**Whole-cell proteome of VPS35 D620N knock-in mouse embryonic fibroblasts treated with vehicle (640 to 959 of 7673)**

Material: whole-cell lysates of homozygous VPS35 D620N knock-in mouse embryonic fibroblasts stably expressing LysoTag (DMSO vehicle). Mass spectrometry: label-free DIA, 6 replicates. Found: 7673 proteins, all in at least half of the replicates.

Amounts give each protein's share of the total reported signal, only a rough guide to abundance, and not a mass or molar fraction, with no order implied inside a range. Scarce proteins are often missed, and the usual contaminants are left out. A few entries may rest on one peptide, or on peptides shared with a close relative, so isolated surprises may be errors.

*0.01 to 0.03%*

| gene | accession | protein name |
| --- | --- | --- |
| Aars1 | Q8BGQ7 | Alanine--tRNA ligase, cytoplasmic |
| Abce1 | P61222 | ATP-binding cassette sub-family E member 1 |
| Abcf1 | Q6P542 | ATP-binding cassette sub-family F member 1 |
| Abcf2 | Q99LE6 | ATP-binding cassette sub-family F member 2 |
| Acaa1a | Q921H8 | 3-ketoacyl-CoA thiolase A, peroxisomal |
| Acaca | Q5SWU9 | Acetyl-CoA carboxylase 1 |
| Acly | Q91V92 | ATP-citrate synthase |
| Acot9 | Q9R0X4 | Acyl-coenzyme A thioesterase 9, mitochondrial |
| Actr1a | P61164 | Alpha-centractin |
| Ahcyl1 | Q80SW1 | S-adenosylhomocysteine hydrolase-like protein 1 |
| Aifm1 | Q9Z0X1 | Apoptosis-inducing factor 1, mitochondrial |
| Aimp1 | P31230 | Aminoacyl tRNA synthase complex-interacting multifunctional protein 1 |
| Ak3 | Q9WTP7 | GTP:AMP phosphotransferase AK3, mitochondrial |
| Akr1a1 | Q9JII6 | Aldo-keto reductase family 1 member A1 |
| Aldh1l2 | Q8K009 | Mitochondrial 10-formyltetrahydrofolate dehydrogenase |
| Aldh3a2 | P47740 | Aldehyde dehydrogenase family 3 member A2 |
| Anxa3 | O35639 | Annexin A3 |
| Ap2a1 | P17426 | AP-2 complex subunit alpha-1 |
| Ap2a2 | P17427 | AP-2 complex subunit alpha-2 |
| Ap3b1 | Q9Z1T1 | AP-3 complex subunit beta-1 |
| Api5 | O35841 | Apoptosis inhibitor 5 |
| Aprt | P08030 | Adenine phosphoribosyltransferase |
| Arcn1 | Q5XJY5 | Coatomer subunit delta |
| Arxes1/Arxes2 | C0HK79 | Adipocyte-related X-chromosome expressed sequence 1 |
| Atp5f1e | P56382 | ATP synthase F(1) complex subunit epsilon, mitochondrial |
| Atp6ap1 | Q9R1Q9 | V-type proton ATPase subunit S1 |
| Atp6v0c | P63082 | V-type proton ATPase 16 kDa proteolipid subunit c |
| Atxn2l | Q7TQH0 | Ataxin-2-like protein |
| B2m | P01887 | Beta-2-microglobulin |
| Baz1b | Q9Z277 | Tyrosine-protein kinase BAZ1B |
| Bcat2 | O35855 | Branched-chain-amino-acid aminotransferase, mitochondrial |
| Birc6 | O88738 | Dual E2 ubiquitin-conjugating enzyme/E3 ubiquitin-protein ligase BIRC6 |
| Bsg | P18572 | Basigin |
| Bzw1 | Q9CQC6 | eIF5-mimic protein 2 |
| C1qbp | O35658 | Complement component 1 Q subcomponent-binding protein, mitochondrial |
| Cand1 | Q6ZQ38 | Cullin-associated NEDD8-dissociated protein 1 |
| Capns1 | O88456 | Calpain small subunit 1 |
| Cavin2 | Q63918 | Caveolae-associated protein 2 |
| Cbx5 | Q61686 | Chromobox protein homolog 5 |
| Ccnh | Q61458 | Cyclin-H |
| Cd109 | Q8R422 | CD109 antigen |
| Cd63 | P41731 | CD63 antigen |
| Cd81 | P35762 | CD81 antigen |
| Cd9 | P40240 | CD9 antigen |
| Cdc5l | Q6A068 | Cell division cycle 5-like protein |
| Cdk1 | P11440 | Cyclin-dependent kinase 1 |
| Cdv3 | Q4VAA2 | Protein CDV3 |
| Celf1 | P28659 | CUGBP Elav-like family member 1 |
| Cisd2 | Q9CQB5 | CDGSH iron-sulfur domain-containing protein 2 |
| Clasp1 | Q80TV8 | CLIP-associating protein 1 |
| Col2a1 | P28481 | Collagen alpha-1(II) chain |
| Col3a1 | P08121 | Collagen alpha-1(III) chain |
| Copa | Q8CIE6 | Coatomer subunit alpha |
| Copb2 | O55029 | Coatomer subunit beta' |
| Coro1b | Q9WUM3 | Coronin-1B |
| Cpsf2 | O35218 | Cleavage and polyadenylation specificity factor subunit 2 |
| Cpsf6 | Q6NVF9 | Cleavage and polyadenylation specificity factor subunit 6 |
| Crtap | Q9CYD3 | Cartilage-associated protein |
| Csde1 | Q91W50 | Cold shock domain-containing protein E1 |
| Cse1l | Q9ERK4 | Exportin-2 |
| Csnk2b | P67871 | Casein kinase II subunit beta |
| Cst3 | P21460 | Cystatin-C |
| Ctsa | P16675 | Lysosomal protective protein |
| Ctsl | P06797 | Procathepsin L |
| Cyb5b | Q9CQX2 | Cytochrome b5 type B |
| Cyc1 | Q9D0M3 | Cytochrome c1, heme protein, mitochondrial |
| Dars1 | Q922B2 | Aspartate--tRNA ligase, cytoplasmic |
| Dctn2 | Q99KJ8 | Dynactin subunit 2 |
| Ddb1 | Q3U1J4 | DNA damage-binding protein 1 |
| Decr1 | Q9CQ62 | 2,4-dienoyl-CoA reductase [(3E)-enoyl-CoA-producing], mitochondrial |
| Degs1 | O09005 | Sphingolipid delta(4)-desaturase DES1 |
| Dek | Q7TNV0 | Protein DEK |
| Dhx15 | O35286 | ATP-dependent RNA helicase DHX15 |
| Dkc1 | Q9ESX5 | H/ACA ribonucleoprotein complex subunit DKC1 |
| Dnajc3 | Q91YW3 | DnaJ homolog subfamily C member 3 |
| Dpysl2 | O08553 | Dihydropyrimidinase-related protein 2 |
| Echs1 | Q8BH95 | Enoyl-CoA hydratase, mitochondrial |
| Edf1 | Q9JMG1 | Endothelial differentiation-related factor 1 |
| Ehd1 | Q9WVK4 | EH domain-containing protein 1 |
| Eif1 | P48024 | Eukaryotic translation initiation factor 1 |
| Eif2s2 | Q99L45 | Eukaryotic translation initiation factor 2 subunit 2 |
| Eif3g | Q9Z1D1 | Eukaryotic translation initiation factor 3 subunit G |
| Eif3h | Q91WK2 | Eukaryotic translation initiation factor 3 subunit H |
| Eif3l | Q8QZY1 | Eukaryotic translation initiation factor 3 subunit L |
| Eif3m | Q99JX4 | Eukaryotic translation initiation factor 3 subunit M |
| Eif4e | P63073 | Eukaryotic translation initiation factor 4E |
| Eif4g2 | Q62448 | Eukaryotic translation initiation factor 4 gamma 2 |
| Eif4h | Q9WUK2 | Eukaryotic translation initiation factor 4H |
| Eif5 | P59325 | Eukaryotic translation initiation factor 5 |
| Eif5b | Q05D44 | Eukaryotic translation initiation factor 5B |
| Emc1 | Q8C7X2 | ER membrane protein complex subunit 1 |
| Emd | O08579 | Emerin |
| Ephx1 | Q9D379 | Epoxide hydrolase 1 |
| Eprs1 | Q8CGC7 | Bifunctional glutamate/proline--tRNA ligase |
| Ergic1 | Q9DC16 | Endoplasmic reticulum-Golgi intermediate compartment protein 1 |
| Erp44 | Q9D1Q6 | Endoplasmic reticulum resident protein 44 |
| Esyt2 | Q3TZZ7 | Extended synaptotagmin-2 |
| Etf1 | Q8BWY3 | Eukaryotic peptide chain release factor subunit 1 |
| Fabp5 | Q05816 | Fatty acid-binding protein 5 |
| Faf2 | Q3TDN2 | FAS-associated factor 2 |
| Fam185a | Q7TPD2 | Protein FAM185A |
| Farsa | Q8C0C7 | Phenylalanine--tRNA ligase alpha subunit |
| Fermt2 | Q8CIB5 | Fermitin family homolog 2 |
| Fkbp11 | Q9D1M7 | Peptidyl-prolyl cis-trans isomerase FKBP11 |
| Fmr1 | P35922 | Fragile X messenger ribonucleoprotein 1 |
| Fstl1 | Q62356 | Follistatin-related protein 1 |
| Ftl1 | P29391 | Ferritin light chain 1 |
| Fv4 | P11370 | Retrovirus-related Env polyprotein from Fv-4 locus |
| Gars1 | Q9CZD3 | Glycine--tRNA ligase |
| Gemin5 | Q8BX17 | Gem-associated protein 5 |
| Gja1 | P23242 | Gap junction alpha-1 protein |
| Glrx3 | Q9CQM9 | Glutaredoxin-3 |
| Gna11 | P21278 | Guanine nucleotide-binding protein subunit alpha-11 |
| Gns | Q8BFR4 | N-acetylglucosamine-6-sulfatase |
| Gorasp2 | Q99JX3 | Golgi reassembly-stacking protein 2 |
| Gpi | P06745 | Glucose-6-phosphate isomerase |
| Grn | P28798 | Progranulin |
| Gsto1 | O09131 | Glutathione S-transferase omega-1 |
| H6pd | Q8CFX1 | GDH/6PGL endoplasmic bifunctional protein |
| Hadh | Q61425 | Hydroxyacyl-coenzyme A dehydrogenase, mitochondrial |
| Hcfc1 | Q61191 | Host cell factor 1 |
| Hdgf | P51859 | Hepatoma-derived growth factor |
| Hk1 | P17710 | Hexokinase-1 |
| Hk2 | O08528 | Hexokinase-2 |
| Hmgb2 | P30681 | High mobility group protein B2 |
| Hmgcs1 | Q8JZK9 | Hydroxymethylglutaryl-CoA synthase, cytoplasmic |
| Hnrnpdl | Q9Z130 | Heterogeneous nuclear ribonucleoprotein D-like |
| Hnrnpul2 | Q00PI9 | Heterogeneous nuclear ribonucleoprotein U-like protein 2 |
| Hook2 | Q7TMK6 | Protein Hook homolog 2 |
| Hras | Q61411 | GTPase HRas |
| Hspa1b | P17879 | Heat shock 70 kDa protein 1B |
| Hsph1 | Q61699 | Heat shock protein 105 kDa |
| Iars1 | Q8BU30 | Isoleucine--tRNA ligase, cytoplasmic |
| Ide | Q9JHR7 | Insulin-degrading enzyme |
| Igf2bp2 | Q5SF07 | Insulin-like growth factor 2 mRNA-binding protein 2 |
| Immt | Q8CAQ8 | MICOS complex subunit Mic60 |
| Ipo4 | Q8VI75 | Importin-4 |
| Ipo7 | Q9EPL8 | Importin-7 |
| Irgm1 | Q60766 | Immunity-related GTPase family M protein 1 |
| Itga3 | Q62470 | Integrin alpha-3 |
| Itgav | P43406 | Integrin alpha-V |
| Kars1 | Q99MN1 | Lysine--tRNA ligase |
| Kpna3 | O35344 | Importin subunit alpha-4 |
| Lama5 | Q61001 | Laminin subunit alpha-5 |
| Lasp1 | Q61792 | LIM and SH3 domain protein 1 |
| Lox | P28301 | Protein-lysine 6-oxidase |
| Lrpprc | Q6PB66 | Leucine-rich PPR motif-containing protein, mitochondrial |
| Lrrfip1 | Q3UZ39 | Leucine-rich repeat flightless-interacting protein 1 |
| Ltbp1 | Q8CG19 | Latent-transforming growth factor beta-binding protein 1 |
| Man2a1 | P27046 | Alpha-mannosidase 2 |
| Manf | Q9CXI5 | Mesencephalic astrocyte-derived neurotrophic factor |
| Marcks | P26645 | Myristoylated alanine-rich C-kinase substrate |
| Mars1 | Q68FL6 | Methionine--tRNA ligase, cytoplasmic |
| Mcm2 | P97310 | DNA replication licensing factor MCM2 |
| Mcm3 | P25206 | DNA replication licensing factor MCM3 |
| Mesd | Q9ERE7 | LRP chaperone MESD |
| Mif | P34884 | Macrophage migration inhibitory factor |
| Msmo1 | Q9CRA4 | Methylsterol monooxygenase 1 |
| Mta2 | Q9R190 | Metastasis-associated protein MTA2 |
| Mtch2 | Q791V5 | Mitochondrial carrier homolog 2 |
| Mtrex | Q9CZU3 | Exosome RNA helicase MTR4 |
| Mydgf | Q9CPT4 | Myeloid-derived growth factor |
| Myef2 | Q8C854 | Myelin expression factor 2 |
| Myl1 | P05977 | Myosin light chain 1/3, skeletal muscle isoform |
| Napa | Q9DB05 | Alpha-soluble NSF attachment protein |
| Ncapd2 | Q8K2Z4 | Condensin complex subunit 1 |
| Ncln | Q8VCM8 | BOS complex subunit NCLN |
| Ndufa10 | Q99LC3 | NADH dehydrogenase [ubiquinone] 1 alpha subcomplex subunit 10, mitochondrial |
| Ndufa13 | Q9ERS2 | NADH dehydrogenase [ubiquinone] 1 alpha subcomplex subunit 13 |
| Ndufa4 | Q62425 | Cytochrome c oxidase subunit NDUFA4 |
| Ndufc2 | Q9CQ54 | NADH dehydrogenase [ubiquinone] 1 subunit C2 |
| Ndufs1 | Q91VD9 | NADH-ubiquinone oxidoreductase 75 kDa subunit, mitochondrial |
| Ndufs3 | Q9DCT2 | NADH dehydrogenase [ubiquinone] iron-sulfur protein 3, mitochondrial |
| Ndufv1 | Q91YT0 | NADH dehydrogenase [ubiquinone] flavoprotein 1, mitochondrial |
| Ndufv2 | Q9D6J6 | NADH dehydrogenase [ubiquinone] flavoprotein 2, mitochondrial |
| Nedd4 | P46935 | E3 ubiquitin-protein ligase NEDD4 |
| Nhp2 | Q9CRB2 | H/ACA ribonucleoprotein complex subunit 2 |
| Nip7 | Q9CXK8 | 60S ribosome subunit biogenesis protein NIP7 homolog |
| Nkrf | Q8BY02 | NF-kappa-B-repressing factor |
| Nmt1 | O70310 | Glycylpeptide N-tetradecanoyltransferase 1 |
| Nol10 | Q5RJG1 | Nucleolar protein 10 |
| Nomo1 | Q6GQT9 | BOS complex subunit NOMO1 |
| Npm3 | Q9CPP0 | Nucleoplasmin-3 |
| Nsf | P46460 | Vesicle-fusing ATPase |
| Nsfl1c | Q9CZ44 | NSFL1 cofactor p47 |
| Nudc | O35685 | Nuclear migration protein nudC |
| Nudt21 | Q9CQF3 | Cleavage and polyadenylation specificity factor subunit 5 |
| Nup155 | Q99P88 | Nuclear pore complex protein Nup155 |
| Ogdh | Q60597 | 2-oxoglutarate dehydrogenase complex component E1 |
| Ostc | Q78XF5 | Oligosaccharyltransferase complex subunit OSTC |
| P10404 | P10404 | MLV-related proviral Env polyprotein |
| Pabpn1 | Q8CCS6 | Polyadenylate-binding protein 2 |
| Pafah1b1 | P63005 | Platelet-activating factor acetylhydrolase IB subunit beta |
| Paics | Q9DCL9 | Bifunctional phosphoribosylaminoimidazole carboxylase/phosphoribosylaminoimidazole succinocarboxamide synthetase |
| Palld | Q9ET54 | Palladin |
| Park7 | Q99LX0 | Parkinson disease protein 7 homolog |
| Parp1 | P11103 | Poly [ADP-ribose] polymerase 1 |
| Pdap1 | Q3UHX2 | 28 kDa heat- and acid-stable phosphoprotein |
| Pdha1 | P35486 | Pyruvate dehydrogenase E1 component subunit alpha, somatic form, mitochondrial |
| Pgrmc1 | O55022 | Membrane-associated progesterone receptor component 1 |
| Phf5a | P83870 | PHD finger-like domain-containing protein 5A |
| Pitrm1 | Q8K411 | Presequence protease, mitochondrial |
| Pld3 | O35405 | 5'-3' exonuclease PLD3 |
| Plod1 | Q9R0E2 | Procollagen-lysine,2-oxoglutarate 5-dioxygenase 1 |
| Plod3 | Q9R0E1 | Multifunctional procollagen lysine hydroxylase and glycosyltransferase LH3 |
| Plpp3 | Q99JY8 | Phospholipid phosphatase 3 |
| Pls3 | Q99K51 | Plastin-3 |
| Ppa1 | Q9D819 | Inorganic pyrophosphatase |
| Ppic | P30412 | Peptidyl-prolyl cis-trans isomerase C |
| Ppp2ca | P63330 | Serine/threonine-protein phosphatase 2A catalytic subunit alpha isoform |
| Praf2 | Q9JIG8 | PRA1 family protein 2 |
| Prep | Q9QUR6 | Prolyl endopeptidase |
| Prpf8 | Q99PV0 | Pre-mRNA-processing-splicing factor 8 |
| Psma2 | P49722 | Proteasome subunit alpha type-2 |
| Psma5 | Q9Z2U1 | Proteasome subunit alpha type-5 |
| Psmb2 | Q9R1P3 | Proteasome subunit beta type-2 |
| Psmb4 | P99026 | Proteasome subunit beta type-4 |
| Psmb5 | O55234 | Proteasome subunit beta type-5 |
| Psmb7 | P70195 | Proteasome subunit beta type-7 |
| Psmc1 | P62192 | 26S proteasome regulatory subunit 4 |
| Psmc3 | O88685 | 26S proteasome regulatory subunit 6A |
| Psmc4 | P54775 | 26S proteasome regulatory subunit 6B |
| Psmc5 | P62196 | 26S proteasome regulatory subunit 8 |
| Psmc6 | P62334 | 26S proteasome regulatory subunit 10B |
| Psmd11 | Q8BG32 | 26S proteasome non-ATPase regulatory subunit 11 |
| Psmd13 | Q9WVJ2 | 26S proteasome non-ATPase regulatory subunit 13 |
| Psmd4 | O35226 | 26S proteasome non-ATPase regulatory subunit 4 |
| Psmd7 | P26516 | 26S proteasome non-ATPase regulatory subunit 7 |
| Psmd8 | Q9CX56 | 26S proteasome non-ATPase regulatory subunit 8 |
| Ptgs2 | Q05769 | Prostaglandin G/H synthase 2 |
| Ptpn23 | Q6PB44 | Tyrosine-protein phosphatase non-receptor type 23 |
| Rab21 | P35282 | Ras-related protein Rab-21 |
| Rab3b | Q9CZT8 | Ras-related protein Rab-3B |
| Rad23b | P54728 | UV excision repair protein RAD23 homolog B |
| Ranbp1 | P34022 | Ran-specific GTPase-activating protein |
| Rangap1 | P46061 | Ran GTPase-activating protein 1 |
| Rap2c | Q8BU31 | Ras-related protein Rap-2c |
| Rbbp4 | Q60972 | Histone-binding protein RBBP4 |
| Rbm8a | Q9CWZ3 | RNA-binding protein 8A |
| Rbms2 | Q8VC70 | RNA-binding motif, single-stranded-interacting protein 2 |
| Rcc1 | Q8VE37 | Regulator of chromosome condensation |
| Rcc2 | Q8BK67 | Protein RCC2 |
| Rcn3 | Q8BH97 | Reticulocalbin-3 |
| Rdh11 | Q9QYF1 | Retinol dehydrogenase 11 |
| Rer1 | Q9CQU3 | Protein RER1 |
| Rere | Q80TZ9 | Arginine-glutamic acid dipeptide repeats protein |
| Rfc5 | Q9D0F6 | Replication factor C subunit 5 |
| Rnps1 | Q99M28 | RNA-binding protein with serine-rich domain 1 |
| Rps6ka3 | P18654 | Ribosomal protein S6 kinase alpha-3 |
| Rrm1 | P07742 | Ribonucleoside-diphosphate reductase large subunit |
| Rrs1 | Q9CYH6 | Ribosome biogenesis regulatory protein homolog |
| Rsu1 | Q01730 | Ras suppressor protein 1 |
| Ruvbl2 | Q9WTM5 | RuvB-like 2 |
| Safb | D3YXK2 | Scaffold attachment factor B1 |
| Sar1a | P36536 | Small COPII coat GTPase SAR1A |
| Scp2 | P32020 | Sterol carrier protein 2 |
| Scrib | Q80U72 | Protein scribble homolog |
| Sec11a | Q9R0P6 | Signal peptidase complex catalytic subunit SEC11A |
| Sec14l1 | A8Y5H7 | SEC14-like protein 1 |
| Sec23a | Q01405 | Protein transport protein Sec23A |
| Sec31a | Q3UPL0 | Protein transport protein Sec31A |
| Sec63 | Q8VHE0 | Translocation protein SEC63 homolog |
| Serpinb6 | Q60854 | Serpin B6 |
| Sf1 | Q64213 | Splicing factor 1 |
| Sf3a1 | Q8K4Z5 | Splicing factor 3A subunit 1 |
| Sgpl1 | Q8R0X7 | Sphingosine-1-phosphate lyase 1 |
| Skic8 | Q9ERF3 | Superkiller complex protein 8 |
| Slc1a5 | P51912 | Neutral amino acid transporter B(0) |
| Slc25a11 | Q9CR62 | Mitochondrial 2-oxoglutarate/malate carrier protein |
| Smarca5 | Q91ZW3 | SWI/SNF-related matrix-associated actin-dependent regulator of chromatin subfamily A member 5 |
| Snap23 | O09044 | Synaptosomal-associated protein 23 |
| Snrpg | P62309 | Small nuclear ribonucleoprotein G |
| Snx4 | Q91YJ2 | Sorting nexin-4 |
| Sod1 | P08228 | Superoxide dismutase [Cu-Zn] |
| Sod2 | P09671 | Superoxide dismutase [Mn], mitochondrial |
| Son | Q9QX47 | Protein SON |
| Spcs1 | Q9D958 | Signal peptidase complex subunit 1 |
| Spcs3 | Q6ZWQ7 | Signal peptidase complex subunit 3 |
| Srprb | P47758 | Signal recognition particle receptor subunit beta |
| Srsf5 | O35326 | Serine/arginine-rich splicing factor 5 |
| Ssr3 | Q9DCF9 | Translocon-associated protein subunit gamma |
| Stoml2 | Q99JB2 | Stomatin-like protein 2, mitochondrial |
| Sucla2 | Q9Z2I9 | Succinate--CoA ligase [ADP-forming] subunit beta, mitochondrial |
| Sumo1 | P63166 | Small ubiquitin-related modifier 1 |
| Syne2 | Q6ZWQ0 | Nesprin-2 |
| Sypl1 | O09117 | Synaptophysin-like protein 1 |
| Taf6l | Q8R2K4 | TAF6-like RNA polymerase II p300/CBP-associated factor-associated factor 65 kDa subunit 6L |
| Thrap3 | Q569Z6 | Thyroid hormone receptor-associated protein 3 |
| Timm13 | P62075 | Mitochondrial import inner membrane translocase subunit Tim13 |
| Tmed2 | Q9R0Q3 | Transmembrane emp24 domain-containing protein 2 |
| Tmed5 | Q9CXE7 | Transmembrane emp24 domain-containing protein 5 |
| Tmem109 | Q3UBX0 | Voltage-gated monoatomic cation channel TMEM109 |
| Tmem14c | Q9CQN6 | Transmembrane protein 14C |
| Tmem214 | Q8BM55 | Transmembrane protein 214 |
| Tmem33 | Q9CR67 | Transmembrane protein 33 |
| Tmod3 | Q9JHJ0 | Tropomodulin-3 |
| Tmx1 | Q8VBT0 | Thioredoxin-related transmembrane protein 1 |
| Tomm40 | Q9QYA2 | Mitochondrial import receptor subunit TOM40 homolog |
| Tomm70 | Q9CZW5 | Mitochondrial import receptor subunit TOM70 |
| Top1 | Q04750 | DNA topoisomerase 1 |
| Top2a | Q01320 | DNA topoisomerase 2-alpha |
| Tubb2a | Q7TMM9 | Tubulin beta-2A chain |
| Txndc12 | Q9CQU0 | Thioredoxin domain-containing protein 12 |
| Txnl1 | Q8CDN6 | Thioredoxin-like protein 1 |
| Ube2i | P63280 | SUMO-conjugating enzyme UBC9 |
| Ube2v1 | Q9CZY3 | Ubiquitin-conjugating enzyme E2 variant 1 |
| Ugdh | O70475 | UDP-glucose 6-dehydrogenase |
| Uggt1 | Q6P5E4 | UDP-glucose:glycoprotein glucosyltransferase 1 |
| Uqcrc1 | Q9CZ13 | Cytochrome b-c1 complex subunit 1, mitochondrial |
| Uqcrc2 | Q9DB77 | Cytochrome b-c1 complex subunit 2, mitochondrial |
| Uqcrfs1 | Q9CR68 | Cytochrome b-c1 complex subunit Rieske, mitochondrial |
| Uqcrq | Q9CQ69 | Cytochrome b-c1 complex subunit 8 |
| Vamp3 | P63024 | Vesicle-associated membrane protein 3 |
| Vapb | Q9QY76 | Vesicle-associated membrane protein-associated protein B |
| Vps26a | P40336 | Vacuolar protein sorting-associated protein 26A |
| Vwa5a | Q99KC8 | von Willebrand factor A domain-containing protein 5A |
| Wdr12 | Q9JJA4 | Ribosome biogenesis protein WDR12 |
| Wdr43 | Q6ZQL4 | WD repeat-containing protein 43 |
| Xpo1 | Q6P5F9 | Exportin-1 |
| Zmpste24 | Q80W54 | CAAX prenyl protease 1 homolog |